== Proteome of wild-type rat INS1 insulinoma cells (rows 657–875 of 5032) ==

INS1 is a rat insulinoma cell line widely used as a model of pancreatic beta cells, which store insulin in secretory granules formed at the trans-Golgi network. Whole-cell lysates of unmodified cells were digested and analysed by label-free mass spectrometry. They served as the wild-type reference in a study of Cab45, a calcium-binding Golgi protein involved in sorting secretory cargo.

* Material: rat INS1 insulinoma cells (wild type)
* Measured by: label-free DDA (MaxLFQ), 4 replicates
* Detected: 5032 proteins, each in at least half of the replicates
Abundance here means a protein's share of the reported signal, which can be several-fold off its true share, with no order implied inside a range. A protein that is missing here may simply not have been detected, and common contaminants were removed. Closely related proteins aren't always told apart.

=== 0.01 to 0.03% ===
gene_name	protein_name
A0A140TAA1	
Abcd3	ATP-binding cassette sub-family D member 3
Abce1	ATP binding cassette subfamily E member 1
Abcf1	ATP-binding cassette sub-family F member 1
Abhd14b	Putative protein-lysine deacylase ABHD14B
Acaca	Acetyl-CoA carboxylase 1
Acin1	Apoptotic chromatin condensation inducer in the nucleus
Acsl1	Long-chain-fatty-acid--CoA ligase 1
Actr2	Actin-related protein 2
Adk	Adenosine kinase
Aifm1	Apoptosis-inducing factor 1, mitochondrial
Aimp2	Aminoacyl tRNA synthase complex-interacting multifunctional protein 2
Ak2	Adenylate kinase 2, mitochondrial
Akr1b1	Aldo-keto reductase family 1 member B1
Akr1c12	Aldo-keto reductase family 1, member C12
Anp32e	Acidic leucine-rich nuclear phosphoprotein 32 family member E
Anxa11	Annexin
Ap1b1	AP-1 complex subunit beta-1
Ap3d1	AP-3 complex subunit delta-1
Arcn1	Coatomer subunit delta
Arf1	ADP-ribosylation factor 1
Atad3a	ATPase family AAA domain-containing protein 3A
Atp5pd	ATP synthase peripheral stalk subunit d, mitochondrial
Atp6v1c1	V-type proton ATPase subunit C 1
Atp6v1h	V-type proton ATPase subunit H
Atxn2l	Atxn2l protein
Bag6	Large proline-rich protein BAG6
Bdh1	D-beta-hydroxybutyrate dehydrogenase, mitochondrial
Blmh	Bleomycin hydrolase
Cacna2d1	Voltage-dependent calcium channel subunit alpha-2/delta-1
Cbx1	Chromobox 1
Cd2ap	CD2-associated protein
Cdk1	Cyclin-dependent kinase 1
Ckap5	Cytoskeleton-associated protein 5
Cnn3	Calponin-3
Cntfr	Ciliary neurotrophic factor receptor subunit alpha
Comt	Catechol O-methyltransferase
Cpsf7	Cleavage and polyadenylation specificity factor subunit 7
Ctnnb1	Catenin beta-1
Ctsd	Cathepsin D
Cyb5a	Cytochrome b5
Dctn2	Dynactin subunit 2
Ddb1	DNA damage-binding protein 1
Ddx19a	RNA helicase
Dek	Protein DEK
Dhfr	Dihydrofolate reductase
Dnah5	Dynein axonemal heavy chain 5
Dnaja2	DnaJ homolog subfamily A member 2
Dnaja3	DnaJ homolog subfamily A member 3, mitochondrial
Dnajc28	DnaJ heat shock protein family (Hsp40) member C28
Dnajc8	DnaJ homolog subfamily C member 8
Dnmt1	DNA (cytosine-5)-methyltransferase 1
Drg2	Developmentally regulated GTP binding protein 2
Ecpas	Ecm29 proteasome adaptor and scaffold
Ehd1	EH domain-containing protein 1
Eif2a	Eukaryotic translation initiation factor 2A
Eif3h	Eukaryotic translation initiation factor 3 subunit H
Eif4a2	Eukaryotic initiation factor 4A-II
Epm2aip1	EPM2A interacting protein 1
Erlin2	Erlin-2
Etfa	Electron transfer flavoprotein subunit alpha, mitochondrial
Etfb	Electron transfer flavoprotein subunit beta
Fam234a	Protein FAM234A
Farsa	Phenylalanine--tRNA ligase alpha subunit
Farsb	Phenylalanine--tRNA ligase beta subunit
Fau	Small ribosomal subunit protein eS30
Flnb	Filamin B
Fn1	Fibronectin
Fth1	Ferritin heavy chain
Fubp1	Far upstream element-binding protein 1
G3bp2	Ras GTPase-activating protein-binding protein 2
Gdap1l1	Ganglioside-induced differentiation-associated protein 1-like 1
Gnas	Guanine nucleotide-binding protein G(s) subunit alpha isoforms short
Gns	N-acetylglucosamine-6-sulfatase
Golim4	Golgi integral membrane protein 4
Got1	Aspartate aminotransferase, cytoplasmic
Gprin3	
Gripap1	GRIP1-associated protein 1
Gsr	glutathione-disulfide reductase
H1-0	Histone H1.0
H2afx	Histone H2A
H2afy2	Core histone macro-H2A
Hcfc1	Host cell factor 1
Hdac6	Protein deacetylase HDAC6
Hdgf	Hepatoma-derived growth factor
Hdgfl2	Hepatoma-derived growth factor-related protein 2
Hist3h2bb	Histone H2B
Hmgb3	High mobility group protein B3
Hnrnpr	Heterogeneous nuclear ribonucleoprotein Q
Hnrnpul1	Heterogeneous nuclear ribonucleoprotein U-like 1
Huwe1	HECT, UBA and WWE domain containing E3 ubiquitin protein ligase 1
Iars2	Isoleucine--tRNA ligase, mitochondrial
Ide	Insulin-degrading enzyme
Idh1	Isocitrate dehydrogenase [NADP] cytoplasmic
Idh3B	Isocitrate dehydrogenase [NAD] subunit beta, mitochondrial
Ipo9	Importin 9
Kif1a	Kinesin-like protein KIF1A
Kif3b	Kinesin-like protein
Klc2	Kinesin light chain
Ktn1	Kinectin 1
Lamp1	Lysosome-associated membrane glycoprotein 1
Lap3	Cytosol aminopeptidase
Larp1	La ribonucleoprotein 1, translational regulator
Lima1	LIM domain and actin-binding protein 1
Lman1	Lectin, mannose-binding, 1
Lrpap1	Alpha-2-macroglobulin receptor-associated protein
Map1a	Microtubule-associated protein 1A
Mapk3	Mitogen-activated protein kinase 3
Me2	Malic enzyme
Mki67	Marker of proliferation Ki-67
Mri1	Methylthioribose-1-phosphate isomerase
Mrpl1	Large ribosomal subunit protein uL1m
Mthfd2	methenyltetrahydrofolate cyclohydrolase
Myh14	Myosin heavy chain 14
Naa15	N(alpha)-acetyltransferase 15, NatA auxiliary subunit
Nampt	Nicotinamide phosphoribosyltransferase
Ndrg1	Protein NDRG1
Ndufa10	NADH dehydrogenase [ubiquinone] 1 alpha subcomplex subunit 10, mitochondrial
Ndufv1	NADH dehydrogenase [ubiquinone] flavoprotein 1, mitochondrial
Nme1	Nucleoside diphosphate kinase A
Nmral1	NmrA-like family domain-containing protein 1
Nop2	Nucleolar protein 1
Nploc4	Nuclear protein localization protein 4 homolog
Nsun2	tRNA (cytosine(34)-C(5))-methyltransferase
Nt5c2	Cytosolic purine 5'-nucleotidase
Nucks1	Nuclear ubiquitous casein and cyclin-dependent kinase substrate 1
Nufip2	Nuclear FMR1 interacting protein 2
Nup205	Nucleoporin 205
Oat	Ornithine aminotransferase, mitochondrial
Ogdh	2-oxoglutarate dehydrogenase complex component E1
Ola1	Obg-like ATPase 1
Osbp	Oxysterol-binding protein
Pcbd1	Pterin-4-alpha-carbinolamine dehydratase
Pdcd6ip	Programmed cell death 6-interacting protein
Pdha1	Pyruvate dehydrogenase E1 component subunit alpha, somatic form, mitochondrial
Pds5a	Sister chromatid cohesion protein PDS5 homolog A
Pfkl	ATP-dependent 6-phosphofructokinase, liver type
Pin1	Peptidyl-prolyl cis-trans isomerase
Pip4k2c	Phosphatidylinositol 5-phosphate 4-kinase type-2 gamma
Pitpna	Phosphatidylinositol transfer protein alpha isoform
Plod3	Multifunctional procollagen lysine hydroxylase and glycosyltransferase LH3
Plxnb2	Plexin B2
Polr2a	DNA-directed RNA polymerase
Ppm1h	Protein phosphatase 1H
Ppp2cb	Serine/threonine-protein phosphatase 2A catalytic subunit beta isoform
Prep	Prolyl endopeptidase
Prkar1b	cAMP-dependent protein kinase type I-beta regulatory subunit
Prpf3	Pre-mRNA processing factor 3
Prpf6	Pre-mRNA-processing factor 6
Prpsap2	Phosphoribosyl pyrophosphate synthase-associated protein 2
Prrc2a	Protein PRRC2A
Psmb1	Proteasome subunit beta type-1
Psmd12	26S proteasome non-ATPase regulatory subunit 12
Psmd4	
Psmd6	26S proteasome non-ATPase regulatory subunit 6
Psme1	Proteasome activator complex subunit 1
Psph	Phosphoserine phosphatase
Ptpn11	Tyrosine-protein phosphatase non-receptor type 11
Rab5c	small monomeric GTPase
Rab6a	Ras-related protein Rab-6A
Rack1	Small ribosomal subunit protein RACK1
Rad50	DNA repair protein RAD50
Rap1b	Ras-related protein Rap-1b
Rbbp4	RB binding protein 4, chromatin remodeling factor like 1
Rbm8a	RNA-binding protein 8A
Rcc1	Regulator of chromosome condensation 1
Rcc2	Protein RCC2
Rcn1	Reticulocalbin-1
Rnps1	RNA-binding protein with serine-rich domain 1
Rpl32	Large ribosomal subunit protein eL32
Rpl36l7	Large ribosomal subunit protein eL36
Rpl38	Large ribosomal subunit protein eL38
Rplp2	Large ribosomal subunit protein P2
Rps26	Small ribosomal subunit protein eS26
Rps6ka1	Ribosomal protein S6 kinase alpha-1
Rsl1d1	Ribosomal L1 domain-containing protein 1
Ruvbl1	RuvB-like 1
Sart3	Spliceosome associated factor 3, U4/U6 recycling protein
Scp2	Sterol carrier protein 2
Sec23ip	SEC23-interacting protein
Sec31a	Protein transport protein Sec31A
Shtn1	Shootin-1
Slc25a1	Tricarboxylate transport protein, mitochondrial
Slc25a10	Mitochondrial dicarboxylate carrier
Slc25a12	Electrogenic aspartate/glutamate antiporter SLC25A12, mitochondrial
Sncb	Beta-synuclein
Snrpd1	
Snw1	SNW domain-containing protein 1
Sod2	Superoxide dismutase [Mn], mitochondrial
Son	Protein SON
Sphkap	SPHK1 interactor, AKAP domain containing
Spr	Sepiapterin reductase
Srm	Spermidine synthase
Srrt	
Sub1	Activated RNA polymerase II transcriptional coactivator p15
Suclg2	Succinyl-CoA ligase subunit beta
Supt5h	Transcription elongation factor SPT5
Supt6h	Transcription elongation factor SPT6
Synpo2	Synaptopodin-2
Tagln2	Transgelin-2
Tbcb	Tubulin-folding cofactor B
Tcea1	Transcription elongation factor A protein 1
Tceal6	Transcription elongation factor A like 3
Tcerg1	Transcription elongation regulator 1
Tecr	Very-long-chain enoyl-CoA reductase
Tmed10	Transmembrane emp24 domain-containing protein 10
Tmx4	Thioredoxin-related transmembrane protein 4
Tpp2	Tripeptidyl-peptidase 2
Tubb4a	
Txndc5	Thioredoxin domain-containing protein 5
Txnrd1	Thioredoxin reductase 1, cytoplasmic
Ube2d3	Ubiquitin-conjugating enzyme E2 D3
Ube2o	Ubiquitin-conjugating enzyme E2O
Ubr4	E3 ubiquitin-protein ligase UBR4
Ubtf	Nucleolar transcription factor 1
Usp7	Ubiquitin carboxyl-terminal hydrolase 7
Vapb	Vesicle-associated membrane protein-associated protein B
Vdac3	Non-selective voltage-gated ion channel VDAC3
Vwa5b2	von Willebrand factor A domain containing 5B2